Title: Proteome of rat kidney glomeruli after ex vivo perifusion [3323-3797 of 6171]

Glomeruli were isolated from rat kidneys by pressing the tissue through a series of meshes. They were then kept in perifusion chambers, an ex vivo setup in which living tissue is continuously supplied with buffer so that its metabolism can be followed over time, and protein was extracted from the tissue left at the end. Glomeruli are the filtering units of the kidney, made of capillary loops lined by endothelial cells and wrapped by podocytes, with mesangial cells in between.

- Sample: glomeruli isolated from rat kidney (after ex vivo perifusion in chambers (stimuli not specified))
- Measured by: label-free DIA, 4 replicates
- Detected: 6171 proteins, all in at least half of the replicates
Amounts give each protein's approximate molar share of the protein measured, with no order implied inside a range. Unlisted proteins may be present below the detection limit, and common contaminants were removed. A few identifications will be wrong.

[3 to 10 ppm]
gene name,protein id
A1cf,Q923K9
AABR07034438.1,M0R9B9
Abca2,Q9ESR9
Abca8a,D3ZCF8
Abcb1,P43245
Abcc1,Q8CG09
Abi2,A0A8I5ZLD3
Acsl3,Q63151
Acss2,A0A8I6GJ11
Acvr1,P80201
Adck2,D3ZRE6
Adck5,G3V9I7
Ado,A0A8I5ZWY4
Agap3,A0A8I5Y9H3
Ago1,A0A8I5ZP12
Agpat5,G3V965
Agt,P01015
Akap17a,F1MAF2
AKR1C3l1,A0A8I5ZMV2
Aldh1a3,Q8K4D8
Aldh3b1,Q5XI42
Alg13,Q5I0K7
Angptl2,G3V862
Angptl6,B2RYM1
Ank1,A0A8I5ZJ94
Ankrd44,A0A8I6AGL0
Antkmt,D4A1T7
Ap3s2,B0BNM6
Arap3,A0A0G2JVX3
Arfgap3,Q4KLN7
Arhgap27,Q6TLK4
Arhgef16,B2GUW2
Arhgef18,A0A8I6ALJ4
Arid1a,A0A8I6AJE2
Arl3,P37996
Arl6,B1WC73
Armc8,F1M943
As3mt,Q8VHT6
Aspn,A6J6W0
Atl2,F1LQ09
Atp6ap1,O54715
Atp6v1c2,Q6AYE4
Atp7a,P70705
Atxn2l,A0A0G2JYE0
B4galnt2,A0A8I6AAQ3
Bag1,B0K019
Baiap2,Q6GMN2
Bin1,O08839
Bloc1s1,D3ZKU7
Bloc1s3,D4A3V6
Bmpr2,F1LQC5
Brd4,A0A0G2JYV0
C1galt1,Q9JJ05
C1h11orf58,A0A8I6AVK1
C1qtnf5,Q5FVH0
C2cd2,A6IQH6
C4,P08649
Cacna2d1,P54290
Cant1,Q8K4Y7
Cbr3,B2GV72
Cc2d1a,Q66HA5
Ccdc12,D4A4Z0
Ccdc43,Q5BK07
Cdh11,F1MAH6
Cdkn2aip,Q5U2X0
Cdr2l,D4ABP3
Cds2,Q91XU8
Cert1,D4ACN6
Cfh,G3V9R2
Cherp,D3ZAX5
Ciao3,Q5BK18
Clcc1,Q9WU61
Clcn5,P51796
Clip1,Q9JK25
Clip2,O55156
Cnot3,D3ZUV9
Col2a1,P05539
Col5a1,Q9JI03
Commd5,Q9ERR2
Commd8,B0K015
Commd9,Q3MIE7
Cpn1,Q9EQV8
Csad,Q64611
Ctps2,Q5U2N0
Dcps,Q8K4F7
Ddx3x,D4ADE8
Ddx42,D4A031
Denr,D3ZU54
Dgkz,O08560
Dhrs3,A6IU09
Dhrsx,A0A8J8YGQ6
Dhx30,Q5BJS0
Dlc1,Q63744
Dmac2l,Q5XIM4
Dmtn,A0A8I5ZXT2
Dnajb1,D3ZUU5
Dnajc2,Q7TQ20
Dnajc7,A0A0G2K435
Dnase2,Q9QZK8
Dock4,A0A8I5ZNR8
Dpy30,Q8K3E7
Drap1,A0JPP1
Dsp,F1LMV6
Dtd1,B0K014
Dtnb,P84060
Dtx3l,D3Z8X6
Eif2b1,Q64270
Eif2b2,Q62818
Eif2b4,Q63186
Eipr1,Q5PPK9
Eln,Q99372
Elovl7,D4ADY9
Enpp4,D4A2W1
Entpd2,O35795
Erc2,Q8K3M6
Erlin1,B1WBY7
Etv6,F7FKU1
Exoc5,P97878
Exog,D3ZTW9
Exosc8,D4AE98
F2,P18292
F9,P16296
Faah,P97612
Fam241a,D4A9Y2
Fam98c,F1LQ27
Farp2,D3ZFK8
Fcho2,D3ZYR1
Fen1,Q5XIP6
Fgf2,P13109
Fhl1,Q9WUH4
Fkbp11,G3V7V5
Fkbp15,A0A8I6A7U0
Flad1,D4A4P4
Fnbp1,Q8R511
Frem2,D3ZG74
Fyco1,D3Z9D2
Fyn,Q62844
Fzd1,Q08463
Gaa,Q6P7A9
Galns,Q32KJ6
Galt,P43424
Gapvd1,A0A8I5Y674
Gbf1,F1M8X9
Gfer,Q63042
Gfm2,Q5BJP6
Gfus,G3V762
Ggta1,Q3L7M0
Gimap8,Q4KLG2
Gnl3l,D3ZMZ9
Gnpda2,B5DEZ6
Golga3,D3ZLD5
Golga4,Q5U4E6
Gorasp2,Q9R064
Gpc1,P35053
Gripap1,Q9JHZ4
Grk6,P97711
Gtf3c4,A0A8I6AGY8
Gtpbp4,Q99P77
Gyg1,O08730
Hacl1,Q8CHM7
Hectd1,D3ZLS5
Hmgn3,Q66H40
Hyal2,Q9Z2Q3
Idi1,O35760
Ifit2,Q4V8H9
Ifit3,Q6AYE7
Igsf8,A0A140TAA1
Impa2,Q8CIN7
Inf2,E9PT22
Inpp1,A0A8I6GJG8
Inpp5f,D3ZKG7
Irag2,F1LXR9
Irf2bp2,A0A8I5ZR43
Irf2bpl,Q5EIC4
Itm2c,Q5PQL7
Itprid2,D3ZLC3
Jcad,F1M6T3
Jmjd8,Q6AY40
Jpt2,Q5BK20
Kcnj15,Q91ZF1
Kctd10,Q7TPL3
Kdr,O08775
Khdrbs3,Q9JLP1
Kif2a,Q9WV63
Krt7,Q6IG12
Large1,A0A0G2K618
Larp7,Q5XI01
Lgals3bp,O70513
Lgalsl,B4F7A3
Lipt1,D3Z7Z4
Lonp2,Q3MIB4
Loxl2,B5DF27
Lrba,A0A0G2JYR4
Lrch3,M0R9W9
Lrrc8c,Q498T9
Lsm4,D4A2C6
Lss,P48450
Lzic,Q5PQN7
Maged2,Q3B7U1
Maip1,Q6AY04
Man1a1,G3V9N9
Man1b1,B2GUY0
Man2a1,P28494
Man2c1,P21139
Map2k6,Q925D6
Mblac2,D4A249
Mdp1,D4A4U3
Me2,D3ZJH9
Meak7,D4A255
Mettl9,D3ZZ04
Mgat2,Q09326
Mia2,A0A8I5ZSK4
Mink1,F1LP90
Mlf2,A0A0G2K8Z8
Mmab,M0R959
Mon2,D3ZKH2
Mov10,D3ZUC2
Mpzl1,Q6AYT8
Mras,P97538
Mrpl10,P0C2C4
Mrpl35,A0A8I5ZYT3
Mrpl46,Q5RK00
Mrto4,A0A8I5ZWZ6
Mtarc1,D3Z900
Mtfr1l,Q5XII9
Mtg1,E9PTB3
Mtm1,Q6AXQ4
Mtpap,D3ZPN5
Mtrex,A0A8I5ZN47
Myl10,D3ZCI9
Naca,M0R9L0
Nars2,A0A8I6A5J1
Nbas,F1M0U5
Ncoa5,D3ZEI6
Ndc1,Q6AXN4
Ndrg3,Q6AYR2
Nectin3,A0A8I5ZU75
Neu1,Q99PW3
Nfib,A0A8I6AFY4
Nfkb1,Q63369
Nhlrc2,D3ZLM5
Ninj1,P70617
Nisch,Q4G017
Nod1,D4ADT7
Npr1,P18910
Nqo1,P05982
Nr3c1,P06536
Nrdc,P47245
Nt5c,D3ZWR1
Nufip2,A0A8I5ZQZ1
Nup107,P52590
Nup153,P49791
Nup160,D3ZBL6
Nup210,P11654
Nup214,D4ACK1
Nup43,B0BNB5
Nup88,O08658
Nup98,P49793
Ocln,Q6P6T5
Ogdhl,D3ZQD3
Ogt,P56558
Olfml3,B0BNI5
Os9,Q5RKH6
Osbpl9,F1LRE5
Otud4,F1M7Q7
P33monox,Q5U2R6
P4ha2,A0A8I6ASK1
Padi2,P20717
Pank4,Q923S8
Pard3,Q9Z340
Parp14,F1LZ05
Paxx,A0A8I6A089
Pbdc1,A0A8I6GM43
Pbx1,A0A8I5ZR45
Pcdh1,A0A0G2K6T9
Pcif1,D4A417
Pcyox1l,B5DEI0
Pdcd5,D4ADF5
Pdcl3,Q4KLJ8
Pde12,Q6AXQ5
Pde8a,Q76KC6
Pdp2,O88484
Pds5a,A4L9P7
Pelo,Q5XIP1
Pex14,Q642G4
Phactr2,P62025
Phf14,A0A0G2K7P2
Phykpl,A0A8J8XD81
Pign,E9PTA5
Pip5k1c,Q5I6B8
Pkn2,O08874
Plcg1,P10686
Pld3,Q5FVH2
Plod2,Q811A3
Plpp1,O08564
Plrg1,Q9WUC8
Plscr4,G3V719
Poldip3,A0A0G2JXM5
Polr2g,P62489
Polr2h,G3V678
Pon3,Q68FP2
Ppfia1,D3ZZ81
Ppig,O55035
Ppih,A0A8I5Y5S4
Ppp1r21,F1LYZ8
Ppp2r5a,D3ZDI7
Ppp6r3,D3ZBT9
Prep,O70196
Prkaa2,Q09137
Prkab1,P80386
Prkcb,P68403
Prpf3,A0A0G2JTI7
Prpf31,A0A8I6GLQ3
Prpf4,D4A7J8
Prrc2c,A0A8I6G6W8
Psmf1,Q5XIU5
Ptcd3,A0A0G2JU15
Ptgr1,P97584
Ptgs1,Q63921
Pth1r,P25961
Ptpn1,P20417
Ptpn13,G3V9S3
Pygl,P09811
Q6AY72,Q6AY72
Rab17,B2RZ46
Rab3gap1,P69735
Rabep1,O35550
Rabgap1,A0A8I5Y656
Ralgapb,P86410
Ranbp2,A0A8I5YC36
Ranbp3,A0A8I5ZS95
Rarres2,F7FP65
Raver1,Q5XI28
Rbm10,P70501
Rbm45,Q8CFD1
Rbm47,Q66H68
Rem1,A6KHP5
Retreg3,B2GV94
Rfc4,B4F778
Rgs3,P49797
Rmdn2,Q498D5
Rnf20,D3ZYQ9
Rpl7l1,D4A1K2
Rps26,P62856
Rrm2b,D4ADQ1
Safb2,A0A8I6AJV7
Samd4b,D4A769
Sbf1,M0RAP5
Scin,E9PU64
Sec16a,A0A8I5ZTA3
Sec24d,G3V9S9
Selenop,P25236
Senp1,F1LVT6
Serpina3n,P09006
Setd3,G3V6U9
Sh3kbp1,Q925Q9
She,D4A529
Skic2,A0A0G2QC02
Skic3,D3ZL50
Slc12a3,P55018
Slc12a4,Q63632
Slc19a1,Q62866
Slc1a1,P51907
Slc22a22,Q66H77
Slc22a23,Q9QZG1
Slc33a1,Q6AYY8
Slc4a2,P23347
Slc6a18,Q62687
Slc7a9,P82252
Sltm,A0A0G2K904
Smarcb1,A0A8J8YH81
Smarcd2,O54772
Smpd4,F1MAK9
Smu1,Q99M63
Snx7,F7EXP7
Specc1l,Q2KN99
Sphk2,A6JB73
Spink1l,P09656
Spp1,P08721
Src,Q9WUD9
Srm,Q99MI5
Stag1,A0A8I6ADB5
Stam2,Q5XHY7
Stx16,A0A0G2K528
Stx3,Q08849
Stx5,Q08851
Stxbp5,Q9WU70
Sumf2,A0A1W2Q645
Syap1,F7F350
Synj1,Q62910
Tapt1,A0A8I6A632
Tbc1d10b,D3ZSY8
Tbk1,D4A7D3
Tbl1x,A0A0G2JY80
Tbl2,M0RCS2
Tcof1,D4A206
Tfcp2,A0A0G2JTJ9
Tfrc,Q99376
Thap11,D3ZHX2
Them4,Q566R0
Them7,D4AEL0
Thoc7,F1LXS6
Timm23,O35093
Timp3,P48032
Tk2,D3ZGQ2
Tm7sf2,A6HZC6
Tm9sf1,Q66HF2
Tmcc3,D3ZLE2
Tmem120a,Q5HZE2
Tmem87a,A0A8I6GIL4
Tnfaip2,D3ZYQ3
Top3b,D4A9Z2
Trabd,D3ZML4
Tram1,Q5XI41
Tram2,F1LUA2
Trappc8,F1M9W9
Trim21,D4ACF2
Trip12,F1LP64
Trmu,B1WC37
Tspan5,Q68VK5
Tspan6,B0BN20
Ttc1,Q66H09
Ttll12,D4A1Q9
Tubb1,M0R8B6
Tyw1,A6J0M1
U2surp,A0A8I5ZXP5
Uba6,D4A8H3
Uba7,A0A0G2K735
Ubl3,Q5BJT2
Ubl5,A0A8I6AUP1
Ublcp1,Q5FWT7
Ubr4,Q2TL32
Ubxn4,Q5HZY0
Uchl5,A0A8I6GL10
Uck1,B5DF24
Ufsp2,Q5XIB4
Unc45a,Q32PZ3
Upb1,Q03248
Usf2,Q63665
Ush1c,A0A8I5ZR66
Usp6nl,D3ZL57
Vangl1,D3ZKC8
Vasn,D3ZAE6
Vkorc1l1,Q6TEK3
Vps13c,A0A8I5ZMR7
Vps16,A6HQ90
Vps33b,Q63616
Vps4a,Q793F9
Vps51,F1M4I4
Vps52,O55166
Vti1a,Q9JI51
Washc2,Q80X08
Washc3,D3ZKX1
Wbp11,Q5PQQ2
Wdr11,D3Z9L5
Wdr12,P61480
Wdr18,Q499N3
Wdr37,A0A8I6AE33
Wdr5,Q498M4
Wdr91,B2RYI0
Wtap,A0A0G2K2U2
Wwp1,F7FIK1
Wwp2,B4F767
Xpnpep3,B5DEQ3
Xpr1,A0A8I6ABE7
Xrcc5,G3V817
Yipf5,Q5XID0
Ythdc1,Q9QY02
Ythdf3,A0A8I6ACC2
Zbtb20,D4A1U1
Zc3hav1,Q8K3Y6
Zdhhc20,A0A8I6AR22
Zfpl1,M0RCA3
Zmat2,D4AD01
Zw10,Q4V8C2